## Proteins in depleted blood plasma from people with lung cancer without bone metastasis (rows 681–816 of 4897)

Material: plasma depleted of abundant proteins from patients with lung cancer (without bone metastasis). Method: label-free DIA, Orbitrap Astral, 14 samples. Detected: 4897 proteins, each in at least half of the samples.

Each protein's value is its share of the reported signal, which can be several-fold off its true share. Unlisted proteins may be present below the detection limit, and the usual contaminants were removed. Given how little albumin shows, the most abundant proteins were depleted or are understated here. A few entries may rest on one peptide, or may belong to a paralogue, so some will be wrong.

TMEM63A [O94886]: 180 ppm; SERPINB1 [P30740]: 180 ppm; PPA2 [Q9H2U2]: 180 ppm; GPI [P06744]: 180 ppm; COMP [P49747]: 180 ppm; EMP3 [P54852]: 180 ppm; DOK3 [Q7L591]: 180 ppm; ARID2 [Q68CP9]: 180 ppm; IMMT [Q16891]: 180 ppm; PPM1A [P35813]: 180 ppm; PGRMC2 [O15173]: 180 ppm; IGFBP7 [Q16270]: 180 ppm; CSNK2B [P67870]: 180 ppm; EIF4G1 [Q04637]: 180 ppm; FBLN1 [P23142]: 180 ppm; MAPK1 [P28482]: 180 ppm; CNDP1 [Q96KN2]: 180 ppm; UBASH3B [Q8TF42]: 180 ppm; FLOT1 [O75955]: 180 ppm; VPS13A [Q96RL7]: 180 ppm.
PFKL [P17858]: 180 ppm; SCCPDH [Q8NBX0]: 180 ppm; COX6B1 [P14854]: 180 ppm; LPCAT3 [Q6P1A2]: 180 ppm; TIMP3 [P35625]: 180 ppm; SERPINA7 [P05543]: 170 ppm; CAT [P04040]: 170 ppm; LYPLAL1 [Q5VWZ2]: 170 ppm; GNB4 [Q9HAV0]: 170 ppm; ITGA2 [P17301]: 170 ppm; RHEB [Q15382]: 170 ppm; TMEM43 [Q9BTV4]: 170 ppm; ITIH5 [Q86UX2]: 170 ppm; CFI [P05156]: 170 ppm; NDUFA4 [O00483]: 170 ppm; SEPTIN2 [Q15019]: 170 ppm; DNAAF1 [Q8NEP3]: 170 ppm; TMX1 [Q9H3N1]: 170 ppm; MGST1 [P10620]: 170 ppm; PSAP [P07602]: 170 ppm.
PEAR1 [Q5VY43]: 170 ppm; HSPA1A/HSPA1B [P0DMV8]: 170 ppm; TPP2 [P29144]: 170 ppm; ATP13A1 [Q9HD20]: 170 ppm; RAB1A [P62820]: 170 ppm; ITPR1 [Q14643]: 170 ppm; CLEC3B [P05452]: 170 ppm; ESYT1 [Q9BSJ8]: 170 ppm; CORO1B [Q9BR76]: 170 ppm; DARS1 [P14868]: 170 ppm; RNASE1 [P07998]: 170 ppm; ACO1 [P21399]: 170 ppm; HYOU1 [Q9Y4L1]: 170 ppm; ESYT2 [A0FGR8]: 170 ppm; ATP8A1 [Q9Y2Q0]: 170 ppm; HLA-G [P17693]: 170 ppm; BAIAP3 [O94812]: 170 ppm; OLFML3 [Q9NRN5]: 170 ppm; NDUFS2 [O75306]: 170 ppm; MT-ATP6 [P00846]: 170 ppm.
ARHGDIB [P52566]: 170 ppm; SERPINA5 [P05154]: 170 ppm; STXBP3 [O00186]: 170 ppm; GNG11 [P61952]: 160 ppm; ATP5MK [Q96IX5]: 160 ppm; CD68 [P34810]: 160 ppm; ACLY [P53396]: 160 ppm; DNAJC13 [O75165]: 160 ppm; SH3BGRL3 [Q9H299]: 160 ppm; PTEN [P60484]: 160 ppm, detected in 11 of 14; MAPRE1 [Q15691]: 160 ppm; DOCK8 [Q8NF50]: 160 ppm; SPTBN1 [Q01082]: 160 ppm; SCYL2 [Q6P3W7]: 160 ppm; PRKAR2B [P31323]: 160 ppm; SMDT1 [Q9H4I9]: 160 ppm; EIF4A1 [P60842]: 160 ppm; CSK [P41240]: 160 ppm; GDI2 [P50395]: 160 ppm; ATP5IF1 [Q9UII2]: 160 ppm.
MYH10 [P35580]: 160 ppm; IGLV9-49 [A0A0B4J1Y8]: 160 ppm; PDCD6 [O75340]: 160 ppm; P0DOX5 (Immunoglobulin gamma-1 heavy chain): 160 ppm; RAP2B [P61225]: 160 ppm; TSPAN14 [Q8NG11]: 160 ppm; TM9SF2 [Q99805]: 160 ppm; TNIK [Q9UKE5]: 160 ppm; TALDO1 [P37837]: 160 ppm; SEPTIN6 [Q14141]: 160 ppm; NCKAP1 [Q9Y2A7]: 160 ppm; LRG1 [P02750]: 160 ppm; MPP1 [Q00013]: 160 ppm; IGHV3-35 [A0A0C4DH35]: 160 ppm; PTPN12 [Q05209]: 160 ppm; ATP6V0D1 [P61421]: 160 ppm; P2RX1 [P51575]: 160 ppm; RECK [O95980]: 160 ppm; MYADM [Q96S97]: 160 ppm; PPP2R1A [P30153]: 160 ppm.
RBP4 [P02753]: 160 ppm; STX7 [O15400]: 160 ppm; KALRN [O60229]: 160 ppm; ARHGAP6 [O43182]: 160 ppm; PRKCH/PRKCE [P24723]: 160 ppm, detected in 11 of 14; IGFALS [P35858]: 160 ppm; OSBPL2 [Q9H1P3]: 160 ppm; KATNAL2 [Q8IYT4]: 160 ppm; ATP5MF [P56134]: 160 ppm; PROC [P04070]: 160 ppm; RER1 [O15258]: 160 ppm; PGD [P52209]: 160 ppm; HCLS1 [P14317]: 160 ppm; NBEAL2 [Q6ZNJ1]: 150 ppm; ISOC1 [Q96CN7]: 150 ppm; PDCD6IP [Q8WUM4]: 150 ppm; MAPKAPK2 [P49137]: 150 ppm; DHRS7 [Q9Y394]: 150 ppm; HINT2 [Q9BX68]: 150 ppm; FGL1 [Q08830]: 150 ppm.
ROCK2 [O75116]: 150 ppm; NID1 [P14543]: 150 ppm; IRAG1 [Q9Y6F6]: 150 ppm; ERBIN [Q96RT1]: 150 ppm; ACOX1 [Q15067]: 150 ppm; ZNF615 [Q8N8J6]: 150 ppm; TIMP1 [P01033]: 150 ppm; HACD3 [Q9P035]: 150 ppm; ITGB5 [P18084]: 150 ppm; OIT3 [Q8WWZ8]: 150 ppm; GGH [Q92820]: 150 ppm; PNKD [Q8N490]: 150 ppm; IGKV1-17 [P01599]: 150 ppm; MIF [P14174]: 150 ppm; PRKAA1 [Q13131]: 150 ppm; GPX3 [P22352]: 150 ppm.